# HSPA4L (Heat shock 70 kDa protein 4L) in Homo sapiens [O95757] (entries 1 to 286 of 858)

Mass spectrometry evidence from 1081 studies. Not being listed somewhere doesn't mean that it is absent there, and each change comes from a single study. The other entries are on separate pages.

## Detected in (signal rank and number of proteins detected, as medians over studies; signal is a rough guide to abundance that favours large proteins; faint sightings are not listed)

  ovarian clear cell carcinoma cells: #96 of 6100 (1 study)
  testis: #92 of 3900 (2 studies, 38 to 150)
  iPSC-derived neural stem cells: #66 of 1500 (1 study)
  GP2d cells: #200 of 6200 (1 study)
  RC-K8 cells: #280 of 7800 (1 study)
  KBM-7 cells: #290 of 7500 (1 study)
  LM2 cells: #290 of 7400 (1 study)
  MDA-MB-231-LM2 cells: #280 of 5600 (1 study)
  mammary epithelial and breast cancer cell lines: #250 of 4300 (1 study)
  premotor cortex: #230 of 3700 (1 study)
  LS180 cells: #430 of 11000 (1 study)
  iPSC-derived neuronal cells: #370 of 7600 (1 study)
  A549 cells (Homo sapiens with Simian adenovirus Y25 with Severe acute respiratory syndrome coronavirus 2): #340 of 6400 (1 study)
  SNU-C5 cells (Homo sapiens with Escherichia coli): #420 of 9100 (1 study)
  MEL202 R625G-DEG cells: #390 of 7900 (1 study)
  SNU-C5 cells: #400 of 8000 (1 study)
  T2 cells: #310 of 4700 (1 study)
  iPSC-derived midbrain progenitor cells: #380 of 6700 (1 study)
  oocytes: #210 of 1900 (1 study)
  JJN-3 cells: #450 of 8400 (1 study)
  sperm: #280 of 3300 (8 studies, middle half 210 to 380)
  parietal cortex: #310 of 3700 (1 study)
  osteosarcoma cells: #440 of 7100 (1 study)
  pluripotent stem cells: #390 of 5600 (1 study)
  temporal lobe: #330 of 3800 (1 study)
  CHLA-266 cells: #290 of 2700 (1 study)
  HFFF2 cells (Homo sapiens with Human betaherpesvirus 5): #470 of 6800 (1 study)
  lung airway cells: #220 of 1500 (1 study)
  NCI-H292 cells: #270 of 2000 (1 study)
  VL-17A cells: #470 of 6100 (1 study)
  BT12 cells: #290 of 2400 (1 study)
  HAP1 cells: #510 of 7000 (11 studies, middle half 260 to 700)
  OVCAR-8 cells: #470 of 6000 (3 studies, 450 to 840)
  patient-derived tumoroids: #500 of 6600 (1 study)
  occipital cortex: #390 of 3800 (1 study)
  Patu-T cells: #340 of 2800 (1 study)
  iPSC-derived neural cells: #580 of 8300 (1 study)
  dorsolateral prefrontal cortex: #340 of 2800 (1 study)
  92-1 cells: #360 of 2900 (1 study)
  motor cortex: #360 of 3000 (1 study)
  RKO cells: #480 of 5200 (9 studies, middle half 410 to 620)
  Expi293F cells: #390 of 3400 (1 study)
  NB1 cells: #620 of 8300 (2 studies, 190 to 1000)
  OV81.2 cells: #580 of 7200 (1 study)
  GSC456 glioblastoma stem cells: #570 of 7000 (1 study)
  iPSC-derived cortical neurons: #520 of 5500 (2 studies, 370 to 660)
  H292 cells: #290 of 1700 (1 study)
  pancreatic stellate cells: #460 of 4200 (1 study)
  SiHa cells: #270 of 1400 (1 study)
  OCI-Ly1 cells: #650 of 7900 (1 study)
  podocytes: #380 of 2700 (2 studies, 270 to 480)
  C-33 A cells: #270 of 1400 (1 study)
  2-cell embryo: #580 of 6100 (1 study)
  pancreatic neuroendocrine neoplasm: #620 of 7000 (1 study)
  KM12L4a cells: #560 of 5600 (1 study)
  midbrain organoids: #500 of 4400 (2 studies, 330 to 660)
  NCI-H1568 cells: #640 of 7200 (1 study)
  iPSC-derived retinal pigment epithelium: #660 of 7600 (1 study)
  imBMEP-A cells: #460 of 3500 (1 study)
  KMS-34 cells: #530 of 4700 (1 study)
  LNCaP AI cells: #640 of 6700 (1 study)
  cervical squamous cell carcinoma cells: #620 of 6300 (1 study)
  skin organoid epidermis: #660 of 7100 (1 study)
  1321N1 cells: #830 of 11000 (1 study)
  small airway: #410 of 2600 (1 study)
  UMRC-2 cells: #400 of 2400 (1 study)
  HMy2.C1R cells: #720 of 7700 (1 study)
  293T cells (Homo sapiens with Severe acute respiratory syndrome coronavirus 2): #710 of 7600 (1 study)
  germinal vesicle oocytes: #650 of 6000 (1 study)
  KM12SM cells: #690 of 6700 (1 study)
  substantia nigra: #480 of 3200 (4 studies, 280 to 720)
  cancer cell lines: #710 of 6900 (2 studies, 670 to 750)
  cultured breast cell line: #710 of 6900 (1 study)
  medulla oblongata: #460 of 2900 (1 study)
  hippocampus: #560 of 4100 (4 studies, 370 to 640)
  kidney tubulointerstitium: #710 of 6800 (1 study)
  SUM159PT cells: #660 of 5600 (5 studies, 440 to 1800)
  frontal cortex: #520 of 3500 (6 studies, 320 to 1000)
  OCI-AML5 cells: #680 of 5900 (1 study)
  fibroblasts (Homo sapiens with human cytomegalovirus): #730 of 6600 (1 study)
  UPMM3 cells: #510 of 3200 (1 study)
  luminal progenitor cells: #680 of 5800 (1 study)
  QBI-293 cells: #750 of 7000 (1 study)
  bronchial epithelial cells (Homo sapiens with Severe acute respiratory syndrome-related coronavirus): #660 of 5400 (1 study)
  OCI-AML2 cells: #650 of 5200 (2 studies, 640 to 670)
  entorhinal cortex: #630 of 4800 (1 study)
  SUIT-2.028 cells: #380 of 1700 (1 study)
  lymphoblastoid cells: #540 of 3600 (2 studies, 430 to 660)
  HEK293T cells: #610 of 4500 (49 studies, middle half 440 to 870)
  glioma stem cells: #770 of 7000 (3 studies, 600 to 2100)
  CA1 region of hippocampus: #670 of 5300 (1 study)
  prefrontal cortex: #370 of 1600 (3 studies, 320 to 850)
  HCCLM3 cells: #700 of 5800 (1 study)
  293T cells: #680 of 5400 (2 studies, 630 to 730)
  LM3 cells: #680 of 5300 (1 study)
  brain: #640 of 4700 (5 studies, 400 to 1900)
  SKM-1 cells: #730 of 6000 (1 study)
  1BR3-hTERT cells: #810 of 7400 (1 study)
  organotypic epidermis: #780 of 6700 (1 study)
  HEK293 Flp-In cells: #880 of 8400 (1 study)
  cerebellum: #580 of 3700 (5 studies, 220 to 690)
  Flp-In T-REx 293 cells: #870 of 8300 (1 study)
  enteroids: #760 of 6300 (1 study)
  bronchial epithelial cells (Homo sapiens with Severe acute respiratory syndrome coronavirus 2): #700 of 5400 (1 study)
  trophectoderm-like cells: #900 of 8600 (1 study)
  A-498 cells: #710 of 5300 (2 studies, 480 to 930)
  A1847 cells: #640 of 4400 (1 study)
  HL-60 cells: #660 of 4600 (6 studies, 310 to 1100)
  HEK293T cells (Homo sapiens with Human immunodeficiency virus 1): #280 of 800 (1 study)
  kidney tubular epithelial cells: #940 of 9200 (1 study)
  low-grade serous ovarian carcinoma cell lines: #730 of 5500 (1 study)
  lymphoma cell lines: #950 of 9100 (1 study)
  KCNR cells: #930 of 8700 (1 study)
  CaOV3 cells: #710 of 5000 (1 study)
  H1299 cells: #870 of 7300 (3 studies, 140 to 880)
  retinal pigment epithelium: #860 of 7100 (1 study)
  OKF6/TERT1 cells: #660 of 4100 (1 study)
  A549-ACE2 cells: #770 of 5700 (3 studies, 650 to 2300)
  temporal cortex: #710 of 4800 (2 studies)
  A549-ACE2 cells (Homo sapiens with Severe acute respiratory syndrome coronavirus 2): #780 of 5700 (3 studies, 630 to 2400)
  HEK293 cells: #760 of 5400 (53 studies, middle half 630 to 1100)
  intestinal epithelial cell monolayers: #770 of 5500 (1 study)
  A549-hACE2 cells (Homo sapiens with Severe acute respiratory syndrome coronavirus 2): #860 of 6700 (1 study)
  MCF7 and T47D cells: #900 of 7400 (1 study)
  bronchial epithelial cells: #640 of 3700 (3 studies, 480 to 960)
  Ishikawa cells: #770 of 5400 (2 studies, 300 to 1200)
  UPMM2 cells: #580 of 3000 (1 study)
  Flp-In 293 cells: #920 of 7700 (1 study)
  brainstem: #670 of 4000 (1 study)
  cerebral cortex: #790 of 5500 (5 studies, 500 to 1000)
  HT-29 cells: #930 of 7500 (5 studies, 220 to 1800)
  cortical organoids: #750 of 4800 (5 studies, 430 to 800)
  MM.1S cells: #820 of 5600 (8 studies, middle half 520 to 1100)
  A549-hACE2 cells: #900 of 6700 (1 study)
  SK-BR-3 cells: #830 of 5600 (3 studies, 480 to 1900)
  MRC-5 cells: #850 of 5900 (1 study)
  retina: #710 of 4100 (2 studies, 270 to 1200)
  pluripotent stem cell-derived neurons: #710 of 4100 (1 study)
  KYSE-270 cells: #1000 of 8300 (1 study)
  diffuse intrinsic pontine glioma cells: #570 of 2600 (1 study)
  mammary xenograft tumor (Homo sapiens with Mus musculus): #1000 of 8100 (1 study)
  HBEC3-KT cells: #770 of 4600 (1 study)
  MCF7-TR cells: #640 of 3100 (1 study)
  perirhinal cortex: #800 of 4900 (1 study)
  low-grade serous ovarian cancer cells: #660 of 3400 (1 study)
  Purkinje cells: #660 of 3400 (1 study)
  MRC-5 cells (Homo sapiens with Simian adenovirus Y25 with Severe acute respiratory syndrome coronavirus 2): #880 of 5900 (1 study)
  colon cancer cells: #900 of 6100 (1 study)
  TT cells: #1100 of 8100 (1 study)
  epidermis of skin equivalent: #710 of 3700 (1 study)
  air-liquid interface bronchial epithelial cultures (Homo sapiens with Rhinovirus C): #520 of 1900 (1 study)
  Mono-Mac-6 cells: #920 of 6000 (1 study)
  ARPE-19 cells: #960 of 6600 (2 studies, 900 to 1000)
  T-REx-293 cells: #1000 of 7100 (2 studies, 700 to 1300)
  EA.hy926 cells: #1100 of 7900 (2 studies, 1000 to 1100)
  SNU-423 cells: #980 of 6600 (1 study)
  COR-L24 cells: #1100 of 8500 (1 study)
  HEK293T cells (Homo sapiens with Human immunodeficiency virus 2): #350 of 820 (1 study)
  LNCaP-abl cells: #530 of 1900 (1 study)
  NCI-H660 cells: #1200 of 9500 (1 study)
  SaOS-2 cells: #1000 of 7000 (1 study)
  N/TERT keratinocytes: #860 of 4700 (1 study)
  medulloblastoma: #1100 of 7700 (2 studies, 890 to 1300)
  MM6 cells: #970 of 5900 (1 study)
  differentiated neural progenitor cells: #970 of 5900 (1 study)
  HEK293A cells: #840 of 4400 (1 study)
  HFFF-TERT fibroblasts (Homo sapiens with Human betaherpesvirus 5): #1100 of 7000 (2 studies, 770 to 1300)
  nasal epithelium ALI culture: #830 of 4300 (1 study)
  Mast97 cells: #1200 of 8700 (1 study)
  umbilical vein endothelial cells: #960 of 5600 (4 studies, 850 to 1700)
  SK-N-BE(2) cells (Homo sapiens with Human alphaherpesvirus 3): #950 of 5600 (1 study)
  HLE-B3 cells: #870 of 4600 (1 study)
  meninges: #640 of 2400 (1 study)
  iPSC-derived astrocytes (Homo sapiens with JC polyomavirus): #1100 of 7600 (1 study)
  LS174T cells: #900 of 4700 (2 studies, 820 to 980)
  dentate gyrus: #920 of 4900 (1 study)
  MDA-MB-231 cells: #860 of 4300 (38 studies, middle half 580 to 1300)
  SCaBER cells: #970 of 5400 (1 study)
  C1R cells: #620 of 2200 (1 study)
  K562 cells: #1000 of 5900 (23 studies, middle half 680 to 1200)
  MCF10A cells: #780 of 3400 (11 studies, middle half 560 to 850)
  brain microvascular endothelial cells: #930 of 4900 (5 studies, 440 to 2000)
  THP-1 macrophages (Homo sapiens with Vaccinia virus): #1100 of 7200 (1 study)
  amygdala: #560 of 1700 (1 study)
  MAST109 cells: #1300 of 8700 (1 study)
  SW1990 cells: #1100 of 7000 (1 study)
  nasal epithelium ALI culture (Homo sapiens with Severe acute respiratory syndrome coronavirus 2): #890 of 4300 (1 study)
  white matter: #690 of 2600 (5 studies, 250 to 1200)
  sensorimotor cortex: #770 of 3200 (1 study)
  kidney endothelial cells: #1300 of 8500 (1 study)
  cerebellar cortex: #540 of 1500 (1 study)
  placenta barrier model: #1200 of 7000 (1 study)
  IGROV1 cells: #1000 of 5200 (1 study)
  NCI-H929 cells: #1300 of 8500 (1 study)
  lung adenocarcinoma cells: #1200 of 7100 (2 studies, 500 to 1900)
  keratinocytes: #880 of 4000 (5 studies, 340 to 2100)
  MO3.13 cells: #600 of 1800 (4 studies, 140 to 670)
  SD-1 cells: #1100 of 5700 (1 study)
  KG-1a cells: #1100 of 6000 (1 study)
  head and neck squamous cell carcinoma tumor: #1400 of 9200 (1 study)
  HD-MB03 cells: #950 of 4300 (2 studies, 880 to 1000)
  HCT116 cells: #1000 of 4900 (33 studies, middle half 900 to 1300)
  JHOC-5 cells: #1200 of 6900 (2 studies, 840 to 1600)
  kidney tubules: #1000 of 5000 (1 study)
  A2780 cells: #1100 of 6100 (4 studies, 1000 to 1600)
  H460 cells: #1000 of 4800 (2 studies, 600 to 1400)
  RMG-1 cells: #740 of 2500 (1 study)
  AML cells: #1100 of 5700 (2 studies, 770 to 1400)
  Panc-1 cells: #1100 of 5600 (8 studies, middle half 1100 to 1200)
  medulloblastoma tumor: #1300 of 8300 (1 study)
  Hep3B2.1-7 cells: #1200 of 6600 (1 study)
  epithelial cells: #790 of 2900 (1 study)
  intrahepatic cholangiocarcinoma cell lines: #770 of 2700 (1 study)
  prostate cancer cells: #1200 of 7100 (3 studies, 950 to 2300)
  BT-549 cells: #1100 of 5900 (4 studies, 440 to 1800)
  bladder cancer cell lines: #1000 of 4900 (1 study)
  Ewing sarcoma xenograft tumors (Homo sapiens with Mus musculus): #1100 of 5600 (1 study)
  Huh7 cells (Homo sapiens with Severe acute respiratory syndrome coronavirus 2): #1200 of 5900 (2 studies, 740 to 1600)
  adipocytes: #920 of 3700 (2 studies, 630 to 1200)
  SH-SY5Y cells: #1300 of 7500 (12 studies, middle half 820 to 1800)
  HPDE cells: #770 of 2500 (1 study)
  HPAC cells: #1000 of 4300 (2 studies, 970 to 1000)
  differentiated neurons: #870 of 3200 (1 study)
  glioblastoma stem cells: #830 of 2900 (2 studies, 410 to 1300)
  olfactory bulb: #850 of 3000 (2 studies, 590 to 1100)
  THP-1 cells: #1100 of 5000 (16 studies, middle half 760 to 1800)
  SU.86.86 cells: #1400 of 7900 (1 study)
  LP-1 cells: #1400 of 8100 (1 study)
  A549 cells (Homo sapiens with Influenza A virus): #1300 of 7100 (4 studies, 990 to 1600)
  cardiac endothelial cells: #1400 of 8400 (1 study)
  brain endothelial cells: #1400 of 8500 (1 study)
  gastric cancer cell lines: #1300 of 7500 (1 study)
  kidney cortex: #1100 of 4600 (2 studies, 760 to 1400)
  HK-2 cells (Homo sapiens with Severe acute respiratory syndrome coronavirus 2): #1000 of 4300 (1 study)
  A549 cells (Homo sapiens with Influenza B virus): #1100 of 5300 (1 study)
  BE(2)-C cells: #1200 of 5400 (2 studies, 820 to 1500)
  lung endothelial cells: #1400 of 8500 (1 study)
  tonsil: #740 of 2200 (1 study)
  hCMEC/D3 cells: #1200 of 5500 (2 studies, 720 to 1600)
  SW480 cells: #1300 of 6700 (8 studies, middle half 910 to 1700)
  trophoblast stem cells: #1200 of 5200 (2 studies, 800 to 1500)
  KARPAS-45 cells: #930 of 3400 (1 study)
  ACHN cells: #940 of 3400 (1 study)
  HPB-ALL cells: #920 of 3200 (1 study)
  U1 cells (Homo sapiens with Human immunodeficiency virus 1): #1300 of 6400 (1 study)
  A549 cells: #1300 of 6300 (28 studies, middle half 960 to 1600)
  cholangiocytes: #1400 of 7500 (1 study)
  DAOY cells: #1200 of 5900 (2 studies, 640 to 1900)
  middle temporal gyrus: #930 of 3200 (1 study)
  UPMD2 cells: #920 of 3200 (1 study)
  UM-UC-3 cells: #1100 of 4100 (2 studies, 630 to 1500)
  glioblastoma tumor: #920 of 3100 (1 study)
  LN-229 cells: #880 of 2900 (1 study)
  AsPC-1 cells: #1200 of 5300 (2 studies, 1100 to 1300)
  T-ALL cells: #1400 of 7500 (1 study)
  DKFZ-BT66 cells: #1200 of 5700 (1 study)
  high-grade glioma: #970 of 3500 (2 studies, 450 to 1500)
  HepAD38 cells: #1100 of 4400 (1 study)
  endothelial cells: #1100 of 4300 (1 study)
  iPSC-derived microglia: #1400 of 6700 (2 studies, 1100 to 1600)
  Huh7 cells (Homo sapiens with MERS coronavirus): #1400 of 6900 (1 study)
  SW48 cells: #970 of 3400 (1 study)
  786-O cells: #680 of 1600 (1 study)
  LNCaP cells: #1300 of 6000 (7 studies, 900 to 2100)
  SQ20B cells: #960 of 3200 (1 study)
  epidermis: #800 of 2300 (3 studies, 660 to 1800)
  SCC13 cells: #1100 of 4400 (1 study)
  22Rv1 cells: #1200 of 5100 (9 studies, middle half 690 to 1400)
  SK-N-SH cells (Homo sapiens with Severe acute respiratory syndrome coronavirus 2): #1200 of 4600 (1 study)
  dermal microvascular endothelial cells: #1400 of 6700 (2 studies, 1000 to 1800)
  Kasumi-1 cells: #1200 of 4500 (3 studies, 480 to 1200)
  SUIT-2 cells: #820 of 2300 (2 studies, 670 to 980)
  SK-N-BE(2) cells: #1400 of 6600 (2 studies, 1100 to 1700)
  PeTa cells: #1000 of 3700 (1 study)
  LUHMES cells: #1200 of 4700 (2 studies)
  esophagus: #1000 of 3400 (5 studies, 340 to 2800)
  blastocyst: #1300 of 5800 (1 study)
  pheochromocytoma cells: #1100 of 3600 (1 study)
  NALM-6 cells: #1600 of 8100 (1 study)
  osteoblasts: #1500 of 7100 (1 study)
  pancreatic cancer cells: #1400 of 6300 (3 studies, 1200 to 2100)
  PSN1 cells: #1700 of 8900 (1 study)
  MD55A3 cells: #1600 of 7700 (1 study)
  hTERT RPE-1 cells: #1500 of 7100 (3 studies, 700 to 2000)
  HFFF-TERT fibroblasts (Homo sapiens with human cytomegalovirus): #1400 of 5800 (1 study)
  MEG-01 cells: #1500 of 7300 (2 studies, 1100 to 2000)